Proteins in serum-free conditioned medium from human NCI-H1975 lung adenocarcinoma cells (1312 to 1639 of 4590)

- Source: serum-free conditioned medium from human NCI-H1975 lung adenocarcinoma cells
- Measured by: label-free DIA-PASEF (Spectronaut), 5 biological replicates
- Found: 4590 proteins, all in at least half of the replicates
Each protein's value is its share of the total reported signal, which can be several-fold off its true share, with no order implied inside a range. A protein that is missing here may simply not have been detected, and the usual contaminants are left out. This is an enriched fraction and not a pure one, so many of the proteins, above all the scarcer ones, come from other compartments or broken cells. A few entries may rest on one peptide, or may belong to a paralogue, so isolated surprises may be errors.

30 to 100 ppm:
- AAMP, Angio-associated migratory cell protein
- ABCF2, ATP-binding cassette sub-family F member 2
- ACADM, Medium-chain specific acyl-CoA dehydrogenase, mitochondrial
- ACO2, Aconitate hydratase, mitochondrial
- ACOT1, Acyl-coenzyme A thioesterase 1
- ACP7, Acid phosphatase type 7
- ACYP1, Acylphosphatase-1
- ADA, Adenosine deaminase
- ADRM1, Proteasomal ubiquitin receptor ADRM1
- AFAP1L2, Actin filament-associated protein 1-like 2
- AIMP1, Aminoacyl tRNA synthase complex-interacting multifunctional protein 1
- AK4, Adenylate kinase 4, mitochondrial
- ALAD, Delta-aminolevulinic acid dehydratase
- ALDH3B1, Aldehyde dehydrogenase family 3 member B1
- ANLN, Anillin
- ANXA11, Annexin A11
- ANXA4, Annexin A4
- AP1M1, AP-1 complex subunit mu-1
- ARF4, ADP-ribosylation factor 4
- ARF6, ADP-ribosylation factor 6
- ARMC1, Armadillo repeat-containing protein 1
- ARPC5L, Actin-related protein 2/3 complex subunit 5-like protein
- ARPIN, Arpin
- ARPP19, cAMP-regulated phosphoprotein 19
- ATP6V1B2, V-type proton ATPase subunit B, brain isoform
- BAIAP2L1, BAR/IMD domain-containing adapter protein 2-like 1
- BAX, Apoptosis regulator BAX
- BCAP31, B-cell receptor-associated protein 31
- BCAR1, Breast cancer anti-estrogen resistance protein 1
- BRWD3, Bromodomain and WD repeat-containing protein 3
- BTF3, Transcription factor BTF3
- C11orf68, UPF0696 protein C11orf68
- C1S, Complement C1s subcomponent
- CAPZA2, F-actin-capping protein subunit alpha-2
- CAVIN3, Caveolae-associated protein 3
- CBFB, Core-binding factor subunit beta
- CBS, Cystathionine beta-synthase
- CBX1, Chromobox protein homolog 1
- CCDC124, Coiled-coil domain-containing protein 124
- CCDC25, Coiled-coil domain-containing protein 25
- CDH2, Cadherin-2
- CHMP1B, Charged multivesicular body protein 1b
- CHMP2B, Charged multivesicular body protein 2b
- CHMP3, Charged multivesicular body protein 3
- CIRBP, Cold-inducible RNA-binding protein
- CKB, Creatine kinase B-type
- COL2A1, Collagen alpha-1(II) chain
- COL6A2, Collagen alpha-2(VI) chain
- COLGALT1, Procollagen galactosyltransferase 1
- COPE, Coatomer subunit epsilon
- COPS4, COP9 signalosome complex subunit 4
- COPS8, COP9 signalosome complex subunit 8
- COX17, Cytochrome c oxidase copper chaperone
- CRIPT, Cysteine-rich PDZ-binding protein
- CTNND1, Catenin delta-1
- CTPS1, CTP synthase 1
- DAZAP1, DAZ-associated protein 1
- DCTN1, Dynactin subunit 1
- DCUN1D1, DCN1-like protein 1
- DDAH2, Putative hydrolase DDAH2
- DDR1, Epithelial discoidin domain-containing receptor 1
- DDX19A, ATP-dependent RNA helicase DDX19A
- DDX3X, ATP-dependent RNA helicase DDX3X
- DECR1, 2,4-dienoyl-CoA reductase [(3E)-enoyl-CoA-producing], mitochondrial
- DHPS, Deoxyhypusine synthase
- DNAJA1, DnaJ homolog subfamily A member 1
- DPP7, Dipeptidyl peptidase 2
- DPYSL4, Dihydropyrimidinase-related protein 4
- DSP, Desmoplakin
- DUSP3, Dual specificity protein phosphatase 3
- DYNLL1, Dynein light chain 1, cytoplasmic
- ECI1, Enoyl-CoA delta isomerase 1, mitochondrial
- ECI2, Enoyl-CoA delta isomerase 2
- EEF1E1, Eukaryotic translation elongation factor 1 epsilon-1
- EFNA5, Ephrin-A5
- EGFR, Epidermal growth factor receptor
- EIF3E, Eukaryotic translation initiation factor 3 subunit E
- EIF4G3, Eukaryotic translation initiation factor 4 gamma 3
- EIF5B, Eukaryotic translation initiation factor 5B
- EIPR1, EARP and GARP complex-interacting protein 1
- EMG1, Ribosomal RNA small subunit methyltransferase NEP1
- EML4, Echinoderm microtubule-associated protein-like 4
- ENG, Endoglin
- ENOPH1, Enolase-phosphatase E1
- EPHA1, Ephrin type-A receptor 1
- EPHB2, Ephrin type-B receptor 2
- EPN1, Epsin-1
- EPS8L2, Epidermal growth factor receptor kinase substrate 8-like protein 2
- EXOSC3, Exosome complex component RRP40
- FABP5, Fatty acid-binding protein 5
- FAM20C, Extracellular serine/threonine protein kinase FAM20C
- FAM53C, Protein FAM53C
- FARSA, Phenylalanine--tRNA ligase alpha subunit
- FARSB, Phenylalanine--tRNA ligase beta subunit
- FBLN2, Fibulin-2
- FGFBP1, Fibroblast growth factor-binding protein 1
- FIP1L1, Pre-mRNA 3'-end-processing factor FIP1
- FKBP9P1, Putative FK506-binding protein 9-like protein
- FLII, Protein flightless-1 homolog
- FUCA1, Tissue alpha-L-fucosidase
- FZD7/FZD2, Frizzled-7
- GALC, Galactocerebrosidase
- GALNT4, Polypeptide N-acetylgalactosaminyltransferase 4
- GCLC, Glutamate--cysteine ligase catalytic subunit
- GFPT1, Glutamine--fructose-6-phosphate aminotransferase [isomerizing] 1
- GFPT2, Glutamine--fructose-6-phosphate aminotransferase [isomerizing] 2
- GGT3P/GGT1/GGT2P, Putative glutathione hydrolase 3 proenzyme
- GLA, Alpha-galactosidase A
- GLG1, Golgi apparatus protein 1
- GLS, Glutaminase kidney isoform, mitochondrial
- GMFB, Glia maturation factor beta
- GMPR2, GMP reductase 2
- GNB1, Guanine nucleotide-binding protein G(I)/G(S)/G(T) subunit beta-1
- GNG5, Guanine nucleotide-binding protein G(I)/G(S)/G(O) subunit gamma-5
- GNPNAT1, Glucosamine 6-phosphate N-acetyltransferase
- GOLPH3, Golgi phosphoprotein 3
- GPC6, Glypican-6
- GSKIP, GSK3B-interacting protein
- GTF2I, General transcription factor II-I
- HADH, Hydroxyacyl-coenzyme A dehydrogenase, mitochondrial
- HGS, Hepatocyte growth factor-regulated tyrosine kinase substrate
- HNRNPAB, Heterogeneous nuclear ribonucleoprotein A/B
- HNRNPH1, Heterogeneous nuclear ribonucleoprotein H
- HNRNPH3, Heterogeneous nuclear ribonucleoprotein H3
- HNRNPR, Heterogeneous nuclear ribonucleoprotein R
- HS3ST1, Heparan sulfate glucosamine 3-O-sulfotransferase 1
- HYPK, Huntingtin-interacting protein K
- ICAM1, Intercellular adhesion molecule 1
- IDE, Insulin-degrading enzyme
- IDI1, Isopentenyl-diphosphate Delta-isomerase 1
- IL1RL1, Interleukin-1 receptor-like 1
- IMPA1, Inositol monophosphatase 1
- IMPA2, Inositol monophosphatase 2
- IPO5, Importin-5
- ISOC1, Isochorismatase domain-containing protein 1
- IST1, IST1 homolog
- JUP, Junction plakoglobin
- KIF21A, Kinesin-like protein KIF21A
- KIF23, Kinesin-like protein KIF23
- KPNA1, Importin subunit alpha-5
- KPNA4, Importin subunit alpha-3
- KPNA6, Importin subunit alpha-7
- L1CAM, Neural cell adhesion molecule L1
- LANCL1, Glutathione S-transferase LANCL1
- LAP3, Cytosol aminopeptidase
- LCP1, Plastin-2
- LIN7A, Protein lin-7 homolog A
- LRRFIP1, Leucine-rich repeat flightless-interacting protein 1
- LYPLA2, Acyl-protein thioesterase 2
- LZTFL1, Leucine zipper transcription factor-like protein 1
- MACF1, Microtubule-actin cross-linking factor 1, isoforms 1/2/3/4/5
- MACROH2A1, Core histone macro-H2A.1
- MAN2B1, Lysosomal alpha-mannosidase
- MAN2B2, Epididymis-specific alpha-mannosidase
- MAP1B, Microtubule-associated protein 1B
- MAP1LC3B2/MAP1LC3B, Microtubule-associated protein 1 light chain 3 beta 2
- MARS1, Methionine--tRNA ligase, cytoplasmic
- MERTK, Tyrosine-protein kinase Mer
- MESD, LRP chaperone MESD
- MIEN1, Migration and invasion enhancer 1
- MMP9, Matrix metalloproteinase-9
- MPST, 3-mercaptopyruvate sulfurtransferase
- MRRF, Ribosome-recycling factor, mitochondrial
- MTREX, Exosome RNA helicase MTR4
- MUC16, Mucin-16
- MUC5B, Mucin-5B
- MYH10, Myosin-10
- NAGK, N-acetyl-D-glucosamine kinase
- NAP1L4, Nucleosome assembly protein 1-like 4
- NAPA, Alpha-soluble NSF attachment protein
- NBDY, Negative regulator of P-body association
- NDRG1, Protein NDRG1
- NECTIN1, Nectin-1
- NECTIN2, Nectin-2
- NIT1, Deaminated glutathione amidase
- NLN, Neurolysin, mitochondrial
- NMI, N-myc-interactor
- NOP2, 28S rRNA (cytosine(4447)-C(5))-methyltransferase
- NOTCH3, Neurogenic locus notch homolog protein 3
- NT5C2, Cytosolic purine 5'-nucleotidase
- NUBP2, Cytosolic Fe-S cluster assembly factor NUBP2
- NUDCD1, NudC domain-containing protein 1
- NUDT9, ADP-ribose pyrophosphatase, mitochondrial
- OCIAD1, OCIA domain-containing protein 1
- OLFM1, Noelin
- OS9, Protein OS-9
- OSBP, Oxysterol-binding protein 1
- PAK1, Serine/threonine-protein kinase PAK 1
- PALM2AKAP2, PALM2-AKAP2 fusion protein
- PCOLCE, Procollagen C-endopeptidase enhancer 1
- PCSK5, Proprotein convertase subtilisin/kexin type 5
- PDLIM4, PDZ and LIM domain protein 4
- PDLIM5, PDZ and LIM domain protein 5
- PEA15, Astrocytic phosphoprotein PEA-15
- PFDN6, Prefoldin subunit 6
- PFKM, ATP-dependent 6-phosphofructokinase, muscle type
- PHGDH, D-3-phosphoglycerate dehydrogenase
- PIN4, Peptidyl-prolyl cis-trans isomerase NIMA-interacting 4
- PITPNA, Phosphatidylinositol transfer protein alpha isoform
- PLAA, Phospholipase A-2-activating protein
- PLPBP, Pyridoxal phosphate homeostasis protein
- POLE3, DNA polymerase epsilon subunit 3
- POLR1C, DNA-directed RNA polymerases I and III subunit RPAC1
- PPIL1, Peptidyl-prolyl cis-trans isomerase-like 1
- PPP1R7, Protein phosphatase 1 regulatory subunit 7
- PPP2R1B, Serine/threonine-protein phosphatase 2A 65 kDa regulatory subunit A beta isoform
- PPP2R5C, Serine/threonine-protein phosphatase 2A 56 kDa regulatory subunit gamma isoform
- PPP4C, Serine/threonine-protein phosphatase 4 catalytic subunit
- PPP5C, Serine/threonine-protein phosphatase 5
- PREP, Prolyl endopeptidase
- PRMT3, Protein arginine N-methyltransferase 3
- PRNP, Major prion protein
- PRPSAP2, Phosphoribosyl pyrophosphate synthase-associated protein 2
- PRTFDC1, Phosphoribosyltransferase domain-containing protein 1
- PSG4, Pregnancy-specific beta-1-glycoprotein 4
- PSG5, Pregnancy-specific beta-1-glycoprotein 5
- PSMC6, 26S proteasome regulatory subunit 10B
- PSMD5, 26S proteasome non-ATPase regulatory subunit 5
- PSMD7, 26S proteasome non-ATPase regulatory subunit 7
- PSMD8, 26S proteasome non-ATPase regulatory subunit 8
- PSME3, Proteasome activator complex subunit 3
- PSMG2, Proteasome assembly chaperone 2
- PSMG4, Proteasome assembly chaperone 4
- PTGR1, Prostaglandin reductase 1
- PTGR2, Prostaglandin reductase 2
- PTK7, Inactive tyrosine-protein kinase 7
- PUS7, Pseudouridylate synthase 7 homolog
- PWP1, Periodic tryptophan protein 1 homolog
- RAB1B, Ras-related protein Rab-1B
- RAB5C, Ras-related protein Rab-5C
- RABGGTA, Geranylgeranyl transferase type-2 subunit alpha
- RABIF, Guanine nucleotide exchange factor MSS4
- RACGAP1, Rac GTPase-activating protein 1
- RANBP3, Ran-binding protein 3
- RBM3, RNA-binding protein 3
- RBX1, E3 ubiquitin-protein ligase RBX1
- RNASE4, Ribonuclease 4
- RO60, RNA-binding protein RO60
- RPL21, Large ribosomal subunit protein eL21
- RPL24, Large ribosomal subunit protein eL24
- RPL36AL, Ribosomal protein eL42-like
- RPL9, Large ribosomal subunit protein uL6
- RPRD1B, Regulation of nuclear pre-mRNA domain-containing protein 1B
- RPS12, Small ribosomal subunit protein eS12
- RPS13, Small ribosomal subunit protein uS15
- RRAS, Ras-related protein R-Ras
- RRBP1, Ribosome-binding protein 1
- RRP9, U3 small nucleolar RNA-interacting protein 2
- RTN4R, Reticulon-4 receptor
- RTN4RL1, Reticulon-4 receptor-like 1
- RTRAF, RNA transcription, translation and transport factor protein
- SCAF4, SR-related and CTD-associated factor 4
- SCRN2, Secernin-2
- SDSL, Serine dehydratase-like
- SEC23A, Protein transport protein Sec23A
- SEC23B, Protein transport protein Sec23B
- SEMA3E, Semaphorin-3E
- SEMA6B, Semaphorin-6B
- SEPHS1, Selenide, water dikinase 1
- SERPINB9, Serpin B9
- SF3A1, Splicing factor 3A subunit 1
- SF3A3, Splicing factor 3A subunit 3
- SF3B1, Splicing factor 3B subunit 1
- SF3B4, Splicing factor 3B subunit 4
- SIRPA, Tyrosine-protein phosphatase non-receptor type substrate 1
- SKIC8, Superkiller complex protein 8
- SLC25A5, ADP/ATP translocase 2
- SLC2A1, Solute carrier family 2, facilitated glucose transporter member 1
- SMAD4, Mothers against decapentaplegic homolog 4
- SMARCC2, SWI/SNF complex subunit SMARCC2
- SMC4, Structural maintenance of chromosomes protein 4
- SNRNP200, U5 small nuclear ribonucleoprotein 200 kDa helicase
- SNRPA, U1 small nuclear ribonucleoprotein A
- SNRPD1, Small nuclear ribonucleoprotein Sm D1
- SNX27, Sorting nexin-27
- SNX3, Sorting nexin-3
- SPR, Sepiapterin reductase
- SRSF10, Serine/arginine-rich splicing factor 10
- SRSF7, Serine/arginine-rich splicing factor 7
- SRSF9, Serine/arginine-rich splicing factor 9
- ST14, Suppressor of tumorigenicity 14 protein
- STOM, Stomatin
- STRBP, Spermatid perinuclear RNA-binding protein
- STX7, Syntaxin-7
- STXBP2, Syntaxin-binding protein 2
- SUB1, Activated RNA polymerase II transcriptional coactivator p15
- SUPT16H, FACT complex subunit SPT16
- SUSD5, Sushi domain-containing protein 5
- TARDBP, TAR DNA-binding protein 43
- TFAM, Transcription factor A, mitochondrial
- TIAL1, Nucleolysin TIAR
- TJP1, Tight junction protein 1
- TMBIM1, Protein lifeguard 3
- TMEM106B, Transmembrane protein 106B
- TMEM132A, Transmembrane protein 132A
- TMOD3, Tropomodulin-3
- TNFRSF1A, Tumor necrosis factor receptor superfamily member 1A
- TNKS1BP1, 182 kDa tankyrase-1-binding protein
- TRIM25, E3 ubiquitin/ISG15 ligase TRIM25
- TRIP6, Thyroid receptor-interacting protein 6
- TSC22D2, TSC22 domain family protein 2
- TSKU, Tsukushi
- TSSC4, U5 small nuclear ribonucleoprotein TSSC4
- TXNDC12, Thioredoxin domain-containing protein 12
- TYMP, Thymidine phosphorylase
- U2AF1, Splicing factor U2AF 35 kDa subunit
- U2AF2, Splicing factor U2AF 65 kDa subunit
- UBA2, SUMO-activating enzyme subunit 2
- UBE2R2, Ubiquitin-conjugating enzyme E2 R2
- UBFD1, Ubiquitin domain-containing protein UBFD1
- UBQLN1, Ubiquilin-1
- UBXN7, UBX domain-containing protein 7
- UCHL3, Ubiquitin carboxyl-terminal hydrolase isozyme L3
- UFC1, Ubiquitin-fold modifier-conjugating enzyme 1
- UPF1, Regulator of nonsense transcripts 1
- UROD, Uroporphyrinogen decarboxylase
- USP14, Ubiquitin carboxyl-terminal hydrolase 14
- VAMP2, Vesicle-associated membrane protein 2
- VAPA, Vesicle-associated membrane protein-associated protein A
- VAV2, Guanine nucleotide exchange factor VAV2
- VPS28, Vacuolar protein sorting-associated protein 28 homolog
- VPS45, Vacuolar protein sorting-associated protein 45
- VSTM2L, V-set and transmembrane domain-containing protein 2-like protein
- WDR5, WD repeat-containing protein 5
- WRAP53, Telomerase Cajal body protein 1
- WWC1, Protein KIBRA
- XPO1, Exportin-1
- ZNF185, Zinc finger protein 185